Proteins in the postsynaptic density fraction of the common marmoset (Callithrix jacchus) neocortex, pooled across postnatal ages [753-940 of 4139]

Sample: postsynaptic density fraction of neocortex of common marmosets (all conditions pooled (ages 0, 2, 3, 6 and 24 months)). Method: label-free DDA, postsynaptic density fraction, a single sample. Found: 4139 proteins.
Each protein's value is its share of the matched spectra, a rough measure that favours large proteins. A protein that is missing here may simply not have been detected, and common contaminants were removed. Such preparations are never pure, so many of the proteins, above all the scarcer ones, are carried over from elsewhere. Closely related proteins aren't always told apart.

| Rank | Id | Protein | Abundance (%) |
| --- | --- | --- | --- |
| 753 | gi1060952867 | protein EFR3 homolog B | 0.034 |
| 754 | gi1060993969 | LOW QUALITY PROTEIN: ADP-ribosylation factor GTPase-activating protein 1 | 0.034 |
| 755 | gi675747263 | mitochondrial amidoxime reducing component 2 isoform X1 | 0.034 |
| 756 | gi1060942255 | LOW QUALITY PROTEIN: teneurin-4 | 0.034 |
| 757 | gi296215312 | V-type proton ATPase subunit D | 0.034 |
| 758 | gi1060936357 | protein transport protein Sec16A isoform X2 | 0.034 |
| 759 | gi532217405 | glypican-1 precursor | 0.034 |
| 760 | gi532517870 | 40S ribosomal protein S9 | 0.034 |
| 761 | gi1060934023 | LOW QUALITY PROTEIN: serine/threonine-protein kinase WNK2 | 0.034 |
| 762 | gi1060947591 | cartilage acidic protein 1 | 0.034 |
| 763 | gi532522948 | moesin | 0.034 |
| 764 | gi532513082 | A-kinase anchor protein SPHKAP isoform 1 | 0.034 |
| 765 | gi296208629 | lipoamide acyltransferase component of branched-chain alpha-keto acid dehydrogenase complex, mitochondrial | 0.034 |
| 766 | gi1060948927 | 60S ribosomal protein L17 | 0.034 |
| 767 | gi675686101 | neogenin isoform X7 | 0.034 |
| 768 | gi675680090 | myosin light polypeptide 6 | 0.033 |
| 769 | gi296190209 | stomatin-like protein 2, mitochondrial isoform X2 | 0.033 |
| 770 | gi296201373 | fragile X mental retardation syndrome-related protein 2 isoform X1 | 0.033 |
| 771 | gi675690612 | A-kinase anchor protein 5 | 0.033 |
| 772 | gi532523784 | 60S ribosomal protein L13 isoform 1 | 0.033 |
| 773 | gi532332589 | coatomer subunit alpha isoform 1 | 0.033 |
| 774 | gi532275048 | IQ motif and SEC7 domain-containing protein 3 isoform 1 | 0.033 |
| 775 | gi1061018325 | ras-related protein Rab-35 | 0.033 |
| 776 | gi296217393 | tripartite motif-containing protein 3 isoform X1 | 0.033 |
| 777 | gi296220805 | leucine-rich glioma-inactivated protein 1 isoform X1 | 0.033 |
| 778 | gi1061019501 | E3 ubiquitin-protein ligase HUWE1 | 0.033 |
| 779 | gi675677637 | triosephosphate isomerase | 0.033 |
| 780 | gi296218531 | heterogeneous nuclear ribonucleoprotein U-like protein 2 isoform X1 | 0.033 |
| 781 | gi675650188 | WD repeat-containing protein 1 | 0.033 |
| 782 | gi532281962 | calmodulin-regulated spectrin-associated protein 2 | 0.033 |
| 783 | gi532452005 | protein flightless-1 homolog isoform 1 | 0.033 |
| 784 | gi532521860 | plexin-A1 precursor | 0.033 |
| 785 | gi296208015 | 40S ribosomal protein SA | 0.033 |
| 786 | gi675639520 | calcium-binding mitochondrial carrier protein SCaMC-2 isoform X3 | 0.033 |
| 787 | gi1060985744 | LOW QUALITY PROTEIN: disheveled-associated activator of morphogenesis 2 | 0.033 |
| 788 | gi296207566 | NADH dehydrogenase [ubiquinone] iron-sulfur protein 5 | 0.032 |
| 789 | gi675643546 | transcription elongation regulator 1 isoform X1 | 0.032 |
| 790 | gi390476743 | interleukin enhancer-binding factor 2 isoform X1 | 0.032 |
| 791 | gi296224141 | spastin isoform X1 | 0.032 |
| 792 | gi296190588 | hydroxysteroid dehydrogenase-like protein 2 | 0.032 |
| 793 | gi675691063 | LOW QUALITY PROTEIN: coiled-coil domain-containing protein 177 | 0.032 |
| 794 | gi675762730 | serine/threonine-protein kinase LMTK3 | 0.032 |
| 795 | gi532341035 | A-kinase anchor protein 12 isoform 1 | 0.032 |
| 796 | gi1060933597 | cytochrome c oxidase subunit NDUFA4-like | 0.032 |
| 797 | gi1060953002 | LOW QUALITY PROTEIN: rho-associated protein kinase 2 | 0.032 |
| 798 | gi1060939881 | heat shock-related 70 kDa protein 2 | 0.032 |
| 799 | gi1060967779 | ubiquitin carboxyl-terminal hydrolase CYLD isoform X1 | 0.032 |
| 800 | gi675752497 | IST1 homolog isoform X1 | 0.032 |
| 801 | gi675642911 | gamma-aminobutyric acid receptor subunit alpha-1 | 0.032 |
| 802 | gi296202645 | importin subunit beta-1 | 0.032 |
| 803 | gi296209650 | cytoplasmic dynein 1 intermediate chain 1 isoform X2 | 0.032 |
| 804 | gi675746776 | LOW QUALITY PROTEIN: immunoglobulin-like domain-containing receptor 2 | 0.032 |
| 805 | gi675672416 | transcriptional activator protein Pur-beta | 0.032 |
| 806 | gi296221947 | serine/threonine-protein phosphatase 2A catalytic subunit beta isoform | 0.032 |
| 807 | gi1060975084 | vesicular glutamate transporter 1 | 0.032 |
| 808 | gi1060941217 | guanylate cyclase soluble subunit alpha-2 | 0.032 |
| 809 | gi675752514 | AP-1 complex subunit gamma-1 isoform X1 | 0.032 |
| 810 | gi296208391 | N(G),N(G)-dimethylarginine dimethylaminohydrolase 1 isoform X1 | 0.032 |
| 811 | gi675656952 | engulfment and cell motility protein 2 isoform X1 | 0.032 |
| 812 | gi1060941638 | histone H2AX | 0.032 |
| 813 | gi1061015071 | diacylglycerol kinase iota isoform X4 | 0.032 |
| 814 | gi1060949939 | GDNF family receptor alpha-2 | 0.032 |
| 815 | gi675685162 | tropomyosin alpha-1 chain isoform X17 | 0.032 |
| 816 | gi532451091 | fragile X mental retardation syndrome-related protein 1 isoform b | 0.032 |
| 817 | gi1061014870 | protein FAM131B | 0.032 |
| 818 | gi1061014366 | SRSF protein kinase 2 isoform X1 | 0.032 |
| 819 | gi296190683 | BMP/retinoic acid-inducible neural-specific protein 1 | 0.031 |
| 820 | gi1060940704 | MAP/microtubule affinity-regulating kinase 3 | 0.031 |
| 821 | gi296216373 | vacuolar protein sorting-associated protein 11 homolog | 0.031 |
| 822 | gi296206976 | cell division control protein 42 homolog isoform X2 | 0.031 |
| 823 | gi1061018640 | serine/threonine-protein phosphatase PGAM5, mitochondrial isoform X1 | 0.031 |
| 824 | gi296229087 | metaxin-1 isoform X1 | 0.031 |
| 825 | gi532506300 | Golgin subfamily A member 3 isoform 1 | 0.031 |
| 826 | gi532507707 | eukaryotic initiation factor 4A-III | 0.031 |
| 827 | gi296207770 | 40S ribosomal protein S8 | 0.031 |
| 828 | gi296190707 | ras-related protein Rab-14 | 0.031 |
| 829 | gi296194247 | metaxin-3 isoform X1 | 0.031 |
| 830 | gi1060951385 | cytoplasmic protein NCK2 isoform X1 | 0.031 |
| 831 | gi1060965913 | excitatory amino acid transporter 1 | 0.031 |
| 832 | gi296199435 | protein-L-isoaspartate(D-aspartate) O-methyltransferase isoform X1 | 0.031 |
| 833 | gi390478585 | microtubule-associated serine/threonine-protein kinase 1 isoform X1 | 0.031 |
| 834 | gi296227008 | 60S ribosomal protein L8 isoform X2 | 0.031 |
| 835 | gi532523860 | sterile alpha and TIR motif-containing protein 1 precursor | 0.031 |
| 836 | gi532523306 | GRIP1-associated protein 1 isoform 1 | 0.031 |
| 837 | gi296230294 | pyrroline-5-carboxylate reductase 2 isoform X1 | 0.031 |
| 838 | gi296231279 | cytoplasmic dynein 1 light intermediate chain 2 | 0.031 |
| 839 | gi296188867 | ras-related protein Rap-2a | 0.031 |
| 840 | gi296204672 | sodium channel protein type 2 subunit alpha | 0.031 |
| 841 | gi675744254 | rho guanine nucleotide exchange factor 11 isoform X1 | 0.031 |
| 842 | gi296196170 | heterogeneous nuclear ribonucleoprotein D-like isoform X1 | 0.031 |
| 843 | gi532515002 | protein FAM171A2 precursor | 0.031 |
| 844 | gi296202677 | phosphatidylinositol 5-phosphate 4-kinase type-2 beta isoform X1 | 0.03 |
| 845 | gi675683661 | tyrosine-protein phosphatase non-receptor type 11 isoform X1 | 0.03 |
| 846 | gi1061011828 | dedicator of cytokinesis protein 7 | 0.03 |
| 847 | gi675685168 | serine beta-lactamase-like protein LACTB, mitochondrial | 0.03 |
| 848 | gi532341497 | prolow-density lipoprotein receptor-related protein 1 precursor | 0.03 |
| 849 | gi532332949 | vacuolar protein sorting-associated protein 18 homolog | 0.03 |
| 850 | gi532333783 | voltage-dependent calcium channel subunit alpha-2/delta-2 isoform a | 0.03 |
| 851 | gi296206131 | ATP synthase subunit gamma, mitochondrial isoform X1 | 0.03 |
| 852 | gi390462649 | 40S ribosomal protein S7 | 0.03 |
| 853 | gi296193302 | glutamate receptor 1 isoform X1 | 0.03 |
| 854 | gi296219788 | voltage-dependent calcium channel gamma-3 subunit | 0.03 |
| 855 | gi675692959 | BAG family molecular chaperone regulator 5 isoform X2 | 0.03 |
| 856 | gi296219502 | protein rogdi homolog | 0.03 |
| 857 | gi296228521 | D-3-phosphoglycerate dehydrogenase | 0.03 |
| 858 | gi675759013 | 60S ribosomal protein L18a isoform X1 | 0.03 |
| 859 | gi532288912 | cdc42 effector protein 4 | 0.03 |
| 860 | gi532512068 | brain-enriched guanylate kinase-associated protein | 0.03 |
| 861 | gi675748669 | LOW QUALITY PROTEIN: liprin-alpha-4 | 0.029 |
| 862 | gi1060939669 | guanine nucleotide-binding protein G(I)/G(S)/G(O) subunit gamma-2 | 0.029 |
| 863 | gi296224636 | NADH dehydrogenase [ubiquinone] 1 beta subcomplex subunit 5, mitochondrial isoform X1 | 0.029 |
| 864 | gi1060935666 | DENN domain-containing protein 1A isoform X1 | 0.029 |
| 865 | gi1061010895 | neurochondrin isoform X1 | 0.029 |
| 866 | gi1060940583 | ena/VASP-like protein isoform X1 | 0.029 |
| 867 | gi1060962573 | neurosecretory protein VGF | 0.029 |
| 868 | gi532446899 | glucose-6-phosphate isomerase isoform 2 | 0.029 |
| 869 | gi675690860 | eukaryotic translation initiation factor 2 subunit 1 | 0.029 |
| 870 | gi390479205 | 60S ribosomal protein L18 | 0.029 |
| 871 | gi296208851 | F-actin-capping protein subunit alpha-1 | 0.029 |
| 872 | gi296215012 | UPF0568 protein C14orf166 homolog isoform X1 | 0.029 |
| 873 | gi1060971028 | LOW QUALITY PROTEIN: epsin-1 | 0.029 |
| 874 | gi1061010331 | leucine zipper protein 1 | 0.029 |
| 875 | gi532506449 | arf-GAP with coiled-coil, ANK repeat and PH domain-containing protein 2 | 0.029 |
| 876 | gi675657752 | pre-mRNA-processing-splicing factor 8 | 0.029 |
| 877 | gi296190473 | protein NipSnap homolog 3A isoform X1 | 0.029 |
| 878 | gi675703989 | cell cycle exit and neuronal differentiation protein 1 | 0.029 |
| 879 | gi390463601 | LOW QUALITY PROTEIN: LIM and SH3 domain protein 1 | 0.029 |
| 880 | gi390474166 | LOW QUALITY PROTEIN: E3 SUMO-protein ligase RanBP2 | 0.029 |
| 881 | gi1060960222 | double-stranded RNA-specific adenosine deaminase | 0.029 |
| 882 | gi390470649 | sn1-specific diacylglycerol lipase alpha | 0.029 |
| 883 | gi675708871 | calcium uptake protein 1, mitochondrial isoform X1 | 0.029 |
| 884 | gi296192625 | clathrin interactor 1 isoform X1 | 0.029 |
| 885 | gi1060993710 | vesicle-associated membrane protein-associated protein B/C | 0.029 |
| 886 | gi1060958455 | inactive phospholipase C-like protein 2 isoform X1 | 0.029 |
| 887 | gi1060962819 | serine/threonine-protein kinase LMTK2 isoform X1 | 0.029 |
| 888 | gi296210164 | actin-related protein 3B isoform X1 | 0.029 |
| 889 | gi675710803 | NADH dehydrogenase [ubiquinone] 1 beta subcomplex subunit 8, mitochondrial | 0.029 |
| 890 | gi675742900 | tudor and KH domain-containing protein | 0.029 |
| 891 | gi532444469 | NADH dehydrogenase [ubiquinone] 1 beta subcomplex subunit 10 | 0.029 |
| 892 | gi1060950259 | ankyrin-1 isoform X1 | 0.029 |
| 893 | gi1060941571 | pleckstrin homology-like domain family B member 1 isoform X1 | 0.029 |
| 894 | gi390467692 | calcium-binding and coiled-coil domain-containing protein 1 isoform X1 | 0.029 |
| 895 | gi1060984995 | LOW QUALITY PROTEIN: casein kinase II subunit beta | 0.029 |
| 896 | gi532522978 | cytospin-A isoform 1 | 0.029 |
| 897 | gi1061020807 | emerin | 0.029 |
| 898 | gi1060948424 | dihydropyrimidinase-related protein 4 | 0.029 |
| 899 | gi1060990278 | alpha-tubulin N-acetyltransferase 1 | 0.029 |
| 900 | gi1060966333 | NADH dehydrogenase [ubiquinone] iron-sulfur protein 6, mitochondrial | 0.029 |
| 901 | gi675655600 | microtubule-associated protein RP/EB family member 1 | 0.029 |
| 902 | gi675746367 | protein PRRC2C isoform X1 | 0.028 |
| 903 | gi1060980907 | heterogeneous nuclear ribonucleoprotein D0 | 0.028 |
| 904 | gi296235560 | 3-hydroxyacyl-CoA dehydrogenase type-2 | 0.028 |
| 905 | gi675666082 | arf-GAP domain and FG repeat-containing protein 1 isoform X1 | 0.028 |
| 906 | gi296216381 | C2 domain-containing protein 2-like isoform X1 | 0.028 |
| 907 | gi532521288 | leucine-rich repeat-containing protein 57 | 0.028 |
| 908 | gi675670970 | cAMP-dependent protein kinase catalytic subunit beta isoform X2 | 0.028 |
| 909 | gi675665179 | abl interactor 2 isoform X1 | 0.028 |
| 910 | gi296200012 | isocitrate dehydrogenase | 0.028 |
| 911 | gi1060941353 | alpha-crystallin B chain | 0.028 |
| 912 | gi675669074 | adhesion G protein-coupled receptor B2 | 0.028 |
| 913 | gi296208572 | ATP-binding cassette sub-family D member 3 isoform X1 | 0.028 |
| 914 | gi532444497 | N-acylneuraminate cytidylyltransferase | 0.028 |
| 915 | gi532282756 | casein kinase I isoform epsilon | 0.028 |
| 916 | gi296204702 | sodium-driven chloride bicarbonate exchanger isoform X6 | 0.028 |
| 917 | gi1060975100 | 40S ribosomal protein S19 isoform X1 | 0.028 |
| 918 | gi675689705 | protein transport protein Sec23A | 0.028 |
| 919 | gi532208183 | glutamine synthetase | 0.028 |
| 920 | gi1060944489 | nucleosome assembly protein 1-like 4 isoform X1 | 0.028 |
| 921 | gi532513324 | proliferation-associated protein 2G4 | 0.028 |
| 922 | gi1060946011 | ADP-ribosylation factor-like protein 6-interacting protein 1 isoform X1 | 0.028 |
| 923 | gi296213817 | protein disulfide-isomerase A3 | 0.028 |
| 924 | gi1060946833 | protein transport protein Sec24C isoform X1 | 0.028 |
| 925 | gi1060944344 | NADH dehydrogenase [ubiquinone] iron-sulfur protein 8, mitochondrial | 0.028 |
| 926 | gi675714664 | erlin-2 | 0.028 |
| 927 | gi296210322 | contactin-associated protein-like 2 | 0.028 |
| 928 | gi532284048 | protocadherin-10 isoform 1 precursor | 0.028 |
| 929 | gi296202480 | leucine-rich repeat-containing protein 59 | 0.028 |
| 930 | gi532523744 | EH domain-binding protein 1 isoform 1 | 0.028 |
| 931 | gi301170777 | NADH dehydrogenase subunit 4 (mitochondrion) | 0.028 |
| 932 | gi532291130 | diacylglycerol kinase zeta isoform 1 | 0.028 |
| 933 | gi532291312 | vacuolar protein sorting-associated protein 16 homolog isoform 1 | 0.028 |
| 934 | gi675692814 | heat shock protein HSP 90-alpha | 0.028 |
| 935 | gi296192593 | guanine nucleotide-binding protein subunit alpha-12 | 0.028 |
| 936 | gi532503535 | coiled-coil and C2 domain-containing protein 1A | 0.028 |
| 937 | gi532503810 | copine-6 | 0.028 |
| 938 | gi296206694 | TAR DNA-binding protein 43 | 0.028 |
| 939 | gi1060975883 | guanine nucleotide-binding protein G(I)/G(S)/G(O) subunit gamma-7 | 0.028 |
| 940 | gi296210617 | 60S ribosomal protein L32 | 0.028 |